# Proteins co-purifying with the CCDC88A-ALK fusion kinase in immortalized human astrocytes

ALK is a receptor tyrosine kinase. In some gliomas a chromosomal rearrangement joins its kinase domain to part of another protein, here the coiled-coil protein girdin (CCDC88A), giving a constitutively active fusion oncoprotein. The fusion was expressed in immortalized normal human astrocytes and affinity-purified, and the co-purifying proteins were compared with purifications from cells carrying an empty vector.

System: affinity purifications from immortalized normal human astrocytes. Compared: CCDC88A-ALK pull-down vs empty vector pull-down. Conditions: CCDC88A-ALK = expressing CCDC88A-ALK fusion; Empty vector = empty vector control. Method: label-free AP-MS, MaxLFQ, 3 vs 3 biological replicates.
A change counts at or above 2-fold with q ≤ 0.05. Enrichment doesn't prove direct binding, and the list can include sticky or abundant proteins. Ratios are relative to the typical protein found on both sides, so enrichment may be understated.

Of 1371 proteins tested, 34 were enriched.

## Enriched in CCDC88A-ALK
Gene	Description	Fold change	Same direction in
SHC1	SHC-transforming protein 1	99x	3/3
SERPINB2	Plasminogen activator inhibitor 2	8.8x	3/3
GOLGB1	Golgin subfamily B member 1	5.4x	3/3
CEP135	Centrosomal protein of 135 kDa	4.5x	3/3
PFKFB3	6-phosphofructo-2-kinase/fructose-2,6-bisphosphatase 3	4.3x	3/3
RABGAP1	Rab GTPase-activating protein 1	4.2x	3/3
NAMPT	Nicotinamide phosphoribosyltransferase	3.7x	3/3
MVP	Major vault protein	3.7x	3/3
ABLIM1	Actin-binding LIM protein 1	3.6x	3/3
DPP7	Dipeptidyl peptidase 2	3.5x	3/3
GRB2	Growth factor receptor-bound protein 2	3.4x	3/3
ASS1	Argininosuccinate synthase	3.3x	3/3
POGLUT3	Protein O-glucosyltransferase 3	3.3x	3/3
IFI16	Gamma-interferon-inducible protein 16	2.9x	3/3
CLNS1A	Methylosome subunit pICln	2.6x	3/3
CCDC88A	Girdin	2.5x	3/3
NUMB	Protein numb homolog	2.5x	3/3
PPAT	Amidophosphoribosyltransferase	2.5x	3/3
PFN2	Profilin	2.5x	3/3
LGALS3	Galectin-3	2.4x	3/3
BNC2	Zinc finger protein basonuclin-2	2.3x	3/3
POLR2B	DNA-directed RNA polymerase II subunit RPB2	2.3x	3/3
CDC37	Hsp90 co-chaperone Cdc37	2.2x	3/3
ERO1A	ERO1-like protein alpha	2.2x	3/3
PAICS	Bifunctional phosphoribosylaminoimidazole carboxylase/phosphoribosylaminoimidazole succinocarboxamide synthetase	2.2x	3/3
PALM2AKAP2	PALM2-AKAP2 fusion protein	2.2x	3/3
USP15	Ubiquitin carboxyl-terminal hydrolase 15	2.2x	3/3
GSN	Gelsolin	2.2x	3/3
SNRPD2	Small nuclear ribonucleoprotein Sm D2	2.1x	3/3
DPP9	Dipeptidyl peptidase 9	2.1x	3/3
SNRPD1	Small nuclear ribonucleoprotein Sm D1	2x	3/3

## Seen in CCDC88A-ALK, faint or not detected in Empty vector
Gene	Protein	Replicates detected
ALK	ALK tyrosine kinase receptor	3/3
LTBP1	Latent-transforming growth factor beta-binding protein 1	3/3
CD2AP	CD2-associated protein	3/3

SHC1 leads the list by a wide margin, and GRB2 is also enriched. Both are phosphotyrosine-binding adaptors that couple active receptor tyrosine kinases to RAS–MAPK signalling, as expected for an active ALK kinase. The CCDC88A signal probably comes at least partly from the fusion bait itself rather than from endogenous girdin, and a comparison against empty vector alone cannot rule out every nonspecific binder.